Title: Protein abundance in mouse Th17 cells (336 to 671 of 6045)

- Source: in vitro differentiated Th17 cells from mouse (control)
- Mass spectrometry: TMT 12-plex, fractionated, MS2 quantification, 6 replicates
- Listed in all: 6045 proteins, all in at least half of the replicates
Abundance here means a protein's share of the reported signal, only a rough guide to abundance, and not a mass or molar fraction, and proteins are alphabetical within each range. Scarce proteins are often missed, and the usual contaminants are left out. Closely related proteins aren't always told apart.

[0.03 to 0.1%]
symbol,protein id,protein name
Acaa2,Q8BWT1,"3-ketoacyl-CoA thiolase, mitochondrial"
Acadvl,P50544,"Very long-chain specific acyl-CoA dehydrogenase, mitochondrial"
Acot9,Q9R0X4,"Acyl-coenzyme A thioesterase 9, mitochondrial"
Acsl5,Q8JZR0,Long-chain-fatty-acid--CoA ligase 5
Adh5,P28474,Alcohol dehydrogenase class-3
Adnp,Q9Z103,Activity-dependent neuroprotector homeobox protein
Adss2,P46664,Adenylosuccinate synthetase isozyme 2
Afg3l2,Q8JZQ2,Mitochondrial inner membrane m-AAA protease component AFG3L2
Ago2,Q8CJG0,Protein argonaute-2
Ahcy,P50247,Adenosylhomocysteinase
Ahsa1,Q8BK64,Activator of 90 kDa heat shock protein ATPase homolog 1
Aifm1,B1AU25,"Apoptosis-inducing factor 1, mitochondrial"
Akr1a1,Q9JII6,Aldo-keto reductase family 1 member A1
Aldh18a1,Q9Z110,Delta-1-pyrroline-5-carboxylate synthase
Aldh2,P47738,"Aldehyde dehydrogenase, mitochondrial"
Anapc1,P53995,Anaphase-promoting complex subunit 1
Anp32b,Q9EST5,Acidic leucine-rich nuclear phosphoprotein 32 family member B
Ap1b1,O35643,AP-1 complex subunit beta-1
Ap2a2,P17427,AP-2 complex subunit alpha-2
Apeh,A0A0R4J107,Acylamino-acid-releasing enzyme
Api5,O35841,Apoptosis inhibitor 5
Aqr,Q8CFQ3,RNA helicase aquarius
Arhgef2,Q60875,Rho guanine nucleotide exchange factor 2
Arid1a,A2BH40,AT-rich interactive domain-containing protein 1A
Arpc1b,Q9WV32,Actin-related protein 2/3 complex subunit 1B
Arpc2,Q9CVB6,Actin-related protein 2/3 complex subunit 2
Atad3a,Q925I1,ATPase family AAA domain-containing protein 3A
Atic,Q9CWJ9,Bifunctional purine biosynthesis protein ATIC
Atp5pb,Q9CQQ7,"ATP synthase peripheral stalk subunit b, mitochondrial"
Atp5pd,Q9DCX2,"ATP synthase peripheral stalk subunit d, mitochondrial"
Atrx,Q61687,Transcriptional regulator ATRX
Atxn2l,Q7TQH0,Ataxin-2-like protein
Auh,A0A0R4J023,"Methylglutaconyl-CoA hydratase, mitochondrial"
Baz1a,O88379,Bromodomain adjacent to zinc finger domain protein 1A
Bcap31,Q61335,B-cell receptor-associated protein 31
Bclaf1,Q8K019,Bcl-2-associated transcription factor 1
Bptf,E9Q6A7,Bromodomain PHD finger transcription factor
Cab39,Q06138,Calcium-binding protein 39
Capn1,O35350,Calpain-1 catalytic subunit
Cars1,Q9ER72,"Cysteine--tRNA ligase, cytoplasmic"
Cast,P51125,Calpastatin
Ccar2,Q8VDP4,Cell cycle and apoptosis regulator protein 2
Cct2,P80314,T-complex protein 1 subunit beta
Cct7,P80313,T-complex protein 1 subunit eta
Cd2ap,Q9JLQ0,CD2-associated protein
Cdk1,P11440,Cyclin-dependent kinase 1
Cenpc,P49452,Centromere protein C
Cenpf,E9Q3P4,Centromere protein F
Chd7,A2AJK6,Chromodomain-helicase-DNA-binding protein 7
Cherp,Q8CGZ0,Calcium homeostasis endoplasmic reticulum protein
Ckb,Q04447,Creatine kinase B-type
Clic1,Q9Z1Q5,Chloride intracellular channel protein 1
Clint1,Q5SUH7,Clathrin interactor 1
Cnot1,Q6ZQ08,CCR4-NOT transcription complex subunit 1
Copa,Q8CIE6,Coatomer subunit alpha
Cpsf1,Q9EPU4,Cleavage and polyadenylation specificity factor subunit 1
Csde1,Q91W50,Cold shock domain-containing protein E1
Cul4b,A2A432,Cullin-4B
Dars1,Q922B2,"Aspartate--tRNA ligase, cytoplasmic"
Dcaf13,Q6PAC3,DDB1- and CUL4-associated factor 13
Dctn1,O08788,Dynactin subunit 1
Ddx27,Q921N6,Probable ATP-dependent RNA helicase DDX27
Ddx42,Q810A7,ATP-dependent RNA helicase DDX42
Ddx6,P54823,Probable ATP-dependent RNA helicase DDX6
Dgka,O88673,Diacylglycerol kinase alpha
Dhx30,Q99PU8,ATP-dependent RNA helicase DHX30
Dido1,Q8C9B9,Death-inducer obliterator 1
Dnaja1,P63037,DnaJ homolog subfamily A member 1
Dnm1l,Q8K1M6,Dynamin-1-like protein
Dnm2,Q3TCR7,Dynamin-2
Dnmt1,P13864,DNA (cytosine-5)-methyltransferase 1
Dnttip2,Q8R2M2,Deoxynucleotidyltransferase terminal-interacting protein 2
Dock10,Q8BZN6,Dedicator of cytokinesis protein 10
Dpp3,Q99KK7,Dipeptidyl peptidase 3
Dpysl2,O08553,Dihydropyrimidinase-related protein 2
Eef1b,O70251,Elongation factor 1-beta
Efl1,Q8C0D5,Elongation factor-like GTPase 1
Eftud2,G3UZ34,116 kDa U5 small nuclear ribonucleoprotein component
Ehd1,Q9WVK4,EH domain-containing protein 1
Eif2s1,Q6ZWX6,Eukaryotic translation initiation factor 2 subunit 1
Eif2s2,Q99L45,Eukaryotic translation initiation factor 2 subunit 2
Eif3b,Q8JZQ9,Eukaryotic translation initiation factor 3 subunit B
Eif3c,Q8R1B4,Eukaryotic translation initiation factor 3 subunit C
Eif3g,Q9Z1D1,Eukaryotic translation initiation factor 3 subunit G
Eif4a1,P60843,Eukaryotic initiation factor 4A-I
Eif4a3,Q91VC3,Eukaryotic initiation factor 4A-III
Eif4b,Q8BGD9,Eukaryotic translation initiation factor 4B
Eif4g2,Q62448,Eukaryotic translation initiation factor 4 gamma 2
Elac2,Q80Y81,Zinc phosphodiesterase ELAC protein 2
Elmo1,Q8BPU7,Engulfment and cell motility protein 1
Eloa,Q8CB77,Elongin-A
Epb41l2,O70318,Band 4.1-like protein 2
Ephx1,Q9D379,Epoxide hydrolase 1
Ero1a,Q8R180,ERO1-like protein alpha
Etfa,Q99LC5,"Electron transfer flavoprotein subunit alpha, mitochondrial"
Exosc10,P56960,Exosome complex component 10
FAM120A,Q6A0A9,Constitutive coactivator of PPAR-gamma-like protein 1
Farsb,Q9WUA2,Phenylalanine--tRNA ligase beta subunit
Fh,P97807,"Fumarate hydratase, mitochondrial"
Fip1l1,Q9D824,Pre-mRNA 3'-end-processing factor FIP1
Fnbp1,Q80TY0,Formin-binding protein 1
Fnbp4,Q6ZQ03,Formin-binding protein 4
Fubp1,A0A0G2JGW9,Far upstream element-binding protein 1
Fubp3,A2AJ72,Far upstream element (FUSE)-binding protein 3
Fus,P56959,RNA-binding protein FUS
Fyb1,O35601,FYN-binding protein 1
Ganab,Q8BHN3,Neutral alpha-glucosidase AB
Gapvd1,Q6PAR5,GTPase-activating protein and VPS9 domain-containing protein 1
Gatad2a,Q8CHY6,Transcriptional repressor p66 alpha
Gatad2b,Q8VHR5,Transcriptional repressor p66-beta
Gbp5,Q8CFB4,Guanylate-binding protein 5
Gdi2,Q61598,Rab GDP dissociation inhibitor beta
Gemin5,Q8BX17,Gem-associated protein 5
Gls,D3Z7P3,"Glutaminase kidney isoform, mitochondrial"
Gnl3,Q8CI11,Guanine nucleotide-binding protein-like 3
Grb2,Q60631,Growth factor receptor-bound protein 2
Gsn,P13020,Gelsolin
Gusb,P12265,Beta-glucuronidase
H1-2,P15864,Histone H1.2
H1-4,P43274,Histone H1.4
H2ax,P27661,Histone H2AX
Hadh,Q61425,"Hydroxyacyl-coenzyme A dehydrogenase, mitochondrial"
Hars1,Q61035,"Histidine--tRNA ligase, cytoplasmic"
Hectd1,Q69ZR2,E3 ubiquitin-protein ligase HECTD1
Helz2,E9QAM5,3'-5' exoribonuclease HELZ2
Hk2,O08528,Hexokinase-2
Hmmr,Q00547,Hyaluronan mediated motility receptor
Hnrnpa3,Q8BG05,Heterogeneous nuclear ribonucleoprotein A3
Hnrnpf,Q9Z2X1,Heterogeneous nuclear ribonucleoprotein F
Hnrnph1,O35737,Heterogeneous nuclear ribonucleoprotein H
Hp1bp3,Z4YKB8,Heterochromatin protein 1-binding protein 3
Hsd17b4,P51660,Peroxisomal multifunctional enzyme type 2
Hspa4l,P48722,Heat shock 70 kDa protein 4L
Htt,P42859,Huntingtin
Huwe1,Q7TMY8,E3 ubiquitin-protein ligase HUWE1
Hyou1,Q9JKR6,Hypoxia up-regulated protein 1
Iars2,Q8BIJ6,"Isoleucine--tRNA ligase, mitochondrial"
Ide,F6RPJ9,Insulin-degrading enzyme
Idh3a,Q9D6R2,"Isocitrate dehydrogenase [NAD] subunit alpha, mitochondrial"
Igf2r,Q07113,Cation-independent mannose-6-phosphate receptor
Igtp,Q9DCE9,Immunity-related GTPase family M protein 3
Ik,Q9Z1M8,Protein Red
Il16,O54824,Pro-interleukin-16
Ilf3,Q9Z1X4,Interleukin enhancer-binding factor 3
Incenp,Q9WU62,Inner centromere protein
Inpp5d,Q9ES52,"Phosphatidylinositol 3,4,5-trisphosphate 5-phosphatase 1"
Ints1,Q6P4S8,Integrator complex subunit 1
Ipo5,Q8BKC5,Importin-5
Itgal,D3Z627,Integrin alpha-L
Itgav,A2AKI5,Integrin alpha-V
Itpr3,P70227,"Inositol 1,4,5-trisphosphate-gated calcium channel ITPR3"
Khdrbs1,Q60749,"KH domain-containing, RNA-binding, signal transduction-associated protein 1"
Kif11,Q6P9P6,Kinesin-like protein KIF11
Kif21b,Q9QXL1,Kinesin-like protein KIF21B
Kif2a,P28740,Kinesin-like protein KIF2A
Lap3,Q9CPY7,Cytosol aminopeptidase
Lars1,Q8BMJ2,"Leucine--tRNA ligase, cytoplasmic"
Lig3,P97386,DNA ligase 3
Lta4h,P24527,Leukotriene A-4 hydrolase
Luc7l3,Q5SUF2,Luc7-like protein 3
Ly75,Q60767,Lymphocyte antigen 75
Macroh2a1,Q9QZQ8,Core histone macro-H2A.1
Man2b1,O09159,Lysosomal alpha-mannosidase
Map4,P27546,Microtubule-associated protein 4
Mapre1,Q61166,Microtubule-associated protein RP/EB family member 1
Mat2a,Q3THS6,S-adenosylmethionine synthase isoform type-2
Mdh1,P14152,"Malate dehydrogenase, cytoplasmic"
Mdn1,J3QMC5,Midasin
Mov10,P23249,Putative helicase MOV-10
Mphosph10,Q810V0,U3 small nucleolar ribonucleoprotein protein MPP10
Msh2,P43247,DNA mismatch repair protein Msh2
Msh6,P54276,DNA mismatch repair protein Msh6
Mtco2,P00405,Cytochrome c oxidase subunit 2
Mtdh,Q80WJ7,Protein LYRIC
Mtor,Q9JLN9,Serine/threonine-protein kinase mTOR
Myef2,Q8C854,Myelin expression factor 2
Myo18a,Q9JMH9,Unconventional myosin-XVIIIa
Myo9b,Q9QY06,Unconventional myosin-IXb
Nat10,Q8K224,RNA cytidine acetyltransferase
Ncapg,E9PWG6,"Non-SMC condensin I complex, subunit G"
Ncor1,Q5RIM6,"Nuclear receptor co-repressor 1, isoform CRA_a"
Ndufv1,Q91YT0,"NADH dehydrogenase [ubiquinone] flavoprotein 1, mitochondrial"
Ndufv3,Q3U422,"NADH dehydrogenase [ubiquinone] flavoprotein 3, mitochondrial"
Nemf,Q8CCP0,Ribosome quality control complex subunit NEMF
Nfkb1,P25799,Nuclear factor NF-kappa-B p105 subunit
Nfkb2,Q9WTK5,Nuclear factor NF-kappa-B p100 subunit
Nop14,Q8R3N1,Nucleolar protein 14
Nop2,E9QN31,Probable 28S rRNA (cytosine-C(5))-methyltransferase
Nsf,P46460,Vesicle-fusing ATPase
Nsun2,Q1HFZ0,RNA cytosine C(5)-methyltransferase NSUN2
Nudc,O35685,Nuclear migration protein nudC
Nudt21,Q9CQF3,Cleavage and polyadenylation specificity factor subunit 5
Nup107,Q8BH74,Nuclear pore complex protein Nup107
Nup133,Q8R0G9,Nuclear pore complex protein Nup133
Nup155,Q99P88,Nuclear pore complex protein Nup155
Nup50,Q9JIH2,Nuclear pore complex protein Nup50
Nup98,Q6PFD9,Nuclear pore complex protein Nup98-Nup96
Oat,P29758,"Ornithine aminotransferase, mitochondrial"
Ola1,Q9CZ30,Obg-like ATPase 1
Pals2,Q9JLB0,Protein PALS2
Pdha1,P35486,"Pyruvate dehydrogenase E1 component subunit alpha, somatic form, mitochondrial"
Pdia6,Q3TML0,Protein disulfide-isomerase A6
Pfas,Q5SUR0,Phosphoribosylformylglycinamidine synthase
Pfkl,P12382,"ATP-dependent 6-phosphofructokinase, liver type"
Pgam5,Q8BX10,"Serine/threonine-protein phosphatase PGAM5, mitochondrial"
Pgd,Q9DCD0,"6-phosphogluconate dehydrogenase, decarboxylating"
Pgm2,Q7TSV4,Phosphopentomutase
Phf3,B2RQG2,PHD finger protein 3
Phgdh,Q61753,D-3-phosphoglycerate dehydrogenase
Pitpna,P53810,Phosphatidylinositol transfer protein alpha isoform
Pitrm1,Q8K411,"Presequence protease, mitochondrial"
Pml,Q60953,Protein PML
Pmpca,Q9DC61,Mitochondrial-processing peptidase subunit alpha
Pnpt1,Q8K1R3,"Polyribonucleotide nucleotidyltransferase 1, mitochondrial"
Pola1,P33609,DNA polymerase alpha catalytic subunit
Pold1,P52431,DNA polymerase delta catalytic subunit
Poldip3,Q8BG81,Polymerase delta-interacting protein 3
Polr2b,Q8CFI7,DNA-directed RNA polymerase II subunit RPB2
Por,P37040,NADPH--cytochrome P450 reductase
Ppp1r12a,Q9DBR7,Protein phosphatase 1 regulatory subunit 12A
Prpf40a,Q9R1C7,Pre-mRNA-processing factor 40 homolog A
Psip1,Q99JF8,PC4 and SFRS1-interacting protein
Psma2,P49722,Proteasome subunit alpha type-2
Psma3,O70435,Proteasome subunit alpha type-3
Psma7,Q9Z2U0,Proteasome subunit alpha type-7
Psmc2,P46471,26S proteasome regulatory subunit 7
Psmc3,O88685,26S proteasome regulatory subunit 6A
Psmd11,Q8BG32,26S proteasome non-ATPase regulatory subunit 11
Psmd12,Q9D8W5,26S proteasome non-ATPase regulatory subunit 12
Psmd13,Q9WVJ2,26S proteasome non-ATPase regulatory subunit 13
Psmd6,Q99JI4,26S proteasome non-ATPase regulatory subunit 6
Psme2,P97372,Proteasome activator complex subunit 2
Ptbp1,P17225,Polypyrimidine tract-binding protein 1
Puf60,Q3UEB3,Poly(U)-binding-splicing factor PUF60
Qars1,Q8BML9,Glutamine--tRNA ligase
Raly,Q64012,RNA-binding protein Raly
Rbm14,Q8C2Q3,RNA-binding protein 14
Rbm6,S4R1W5,RNA-binding motif protein 6
Rcc2,Q8BK67,Protein RCC2
Rdx,P26043,Radixin
Rfc2,Q9WUK4,Replication factor C subunit 2
Rif1,Q6PR54,Telomere-associated protein RIF1
Rpa1,Q8VEE4,Replication protein A 70 kDa DNA-binding subunit
Rpf2,Q9JJ80,Ribosome production factor 2 homolog
Rpl10a,P53026,Large ribosomal subunit protein uL1
Rpl12,P35979,Large ribosomal subunit protein uL11
Rpl15,Q9CZM2,Large ribosomal subunit protein eL15
Rpl17,Q9CPR4,Large ribosomal subunit protein uL22
Rpl23,P62830,Large ribosomal subunit protein uL14
Rpl23a,P62751,Large ribosomal subunit protein uL23
Rpl24,Q8BP67,Large ribosomal subunit protein eL24
Rpl28,P41105,Large ribosomal subunit protein eL28
Rpl29,P47915,Large ribosomal subunit protein eL29
Rpl32,P62911,Large ribosomal subunit protein eL32
Rps10,P63325,Small ribosomal subunit protein eS10
Rps3,P62908,Small ribosomal subunit protein uS3
Rps6ka3,P18654,Ribosomal protein S6 kinase alpha-3
Rrm1,P07742,Ribonucleoside-diphosphate reductase large subunit
Rrp1b,Q91YK2,Ribosomal RNA processing protein 1 homolog B
Rsf1,E9PWW9,Remodeling and spacing factor 1
Rsl1d1,Q8BVY0,Ribosomal L1 domain-containing protein 1
Rtcb,Q99LF4,RNA-splicing ligase RtcB homolog
Rtf1,A2AQ19,RNA polymerase-associated protein RTF1 homolog
Ruvbl2,Q9WTM5,RuvB-like 2
Sap18,E9Q317,Histone deacetylase complex subunit SAP18
Sart1,Q9Z315,U4/U6.U5 tri-snRNP-associated protein 1
Scp2,P32020,Sterol carrier protein 2
Scrib,Q80U72,Protein scribble homolog
Sdhb,Q9CQA3,"Succinate dehydrogenase [ubiquinone] iron-sulfur subunit, mitochondrial"
Sec23ip,G3X928,SEC23-interacting protein
Set,Q9EQU5,Protein SET
Sfxn1,Q99JR1,Sideroflexin-1
Sh3kbp1,Q8R550,SH3 domain-containing kinase-binding protein 1
Sin3a,Q60520,Paired amphipathic helix protein Sin3a
Slc25a11,Q9CR62,Mitochondrial 2-oxoglutarate/malate carrier protein
Slc3a2,P10852,Amino acid transporter heavy chain SLC3A2
Slk,O54988,STE20-like serine/threonine-protein kinase
Sltm,Q8CH25,SAFB-like transcription modulator
Smarcc1,P97496,SWI/SNF complex subunit SMARCC1
Smarcc2,Q6PDG5,SWI/SNF complex subunit SMARCC2
Smc6,Q924W5,Structural maintenance of chromosomes protein 6
Snd1,Q78PY7,Staphylococcal nuclease domain-containing protein 1
Snrnp70,Q62376,U1 small nuclear ribonucleoprotein 70 kDa
Snrpa,Q62189,U1 small nuclear ribonucleoprotein A
Snw1,Q9CSN1,SNW domain-containing protein 1
Son,Q9QX47,Protein SON
Sp110,Q8BVK9,Sp110 nuclear body protein
Srp54,P14576,Signal recognition particle subunit SRP54
Srpra,Q9DBG7,Signal recognition particle receptor subunit alpha
Srsf10,Q9R0U0,Serine/arginine-rich splicing factor 10
Srsf3,P84104,Serine/arginine-rich splicing factor 3
Stat6,P52633,Signal transducer and transcription activator 6
Stk10,O55098,Serine/threonine-protein kinase 10
Stmn1,P54227,Stathmin
Sub1,P11031,Activated RNA polymerase II transcriptional coactivator p15
Suclg2,Q9Z2I8,"Succinate--CoA ligase [GDP-forming] subunit beta, mitochondrial"
Supt5h,O55201,Transcription elongation factor SPT5
Sympk,Q80X82,Symplekin
Syne3,Q4FZC9,Nesprin-3
Tagln2,Q9WVA4,Transgelin-2
Taldo1,Q93092,Transaldolase
Tap2,P36371,Antigen peptide transporter 2
Tcea1,P10711,Transcription elongation factor A protein 1
Tcp1,P11983,T-complex protein 1 subunit alpha
Tfam,P40630,"Transcription factor A, mitochondrial"
Tfip11,Q9ERA6,Tuftelin-interacting protein 11
Tgm2,P21981,Protein-glutamine gamma-glutamyltransferase 2
Themis,Q8BGW0,Protein THEMIS
Thoc2,B1AZI6,THO complex subunit 2
Timm44,O35857,Mitochondrial import inner membrane translocase subunit TIM44
Tmod3,Q9JHJ0,Tropomodulin-3
Tmpo,Q61029,"Lamina-associated polypeptide 2, isoforms beta/delta/epsilon/gamma"
Tomm70,Q9CZW5,Mitochondrial import receptor subunit TOM70
Trap1,Q9CQN1,"Heat shock protein 75 kDa, mitochondrial"
Trnt1,Q8K1J6,"CCA tRNA nucleotidyltransferase 1, mitochondrial"
Trrap,A0A1D5RLL4,Transformation/transcription domain-associated protein
Txnrd1,Q9JMH6,"Thioredoxin reductase 1, cytoplasmic"
U2surp,Q6NV83,U2 snRNP-associated SURP motif-containing protein
Ubap2l,Q80X50,Ubiquitin-associated protein 2-like
Ubr5,A0A2I3BQS6,E3 ubiquitin-protein ligase UBR5
Umps,P13439,Uridine 5'-monophosphate synthase
Uqcrc2,Q9DB77,"Cytochrome b-c1 complex subunit 2, mitochondrial"
Usp7,Q6A4J8,Ubiquitin carboxyl-terminal hydrolase 7
Vapa,Q9WV55,Vesicle-associated membrane protein-associated protein A
Vav1,P27870,Proto-oncogene vav
Vrk1,Q80X41,Serine/threonine-protein kinase VRK1
Wapl,Q65Z40,Wings apart-like protein homolog
Wars1,P32921,"Tryptophan--tRNA ligase, cytoplasmic"
Wdr43,Q6ZQL4,WD repeat-containing protein 43
Xpo1,Q6P5F9,Exportin-1
Ylpm1,D3YWX2,YLP motif-containing protein 1
Ywhab,Q9CQV8,14-3-3 protein beta/alpha
Zc3h11a,Q6NZF1,Zinc finger CCCH domain-containing protein 11A
Zc3h13,A0A2I3BPQ5,Zinc finger CCCH domain-containing protein 13
Zc3h18,Q0P678,Zinc finger CCCH domain-containing protein 18
Zfr,O88532,Zinc finger RNA-binding protein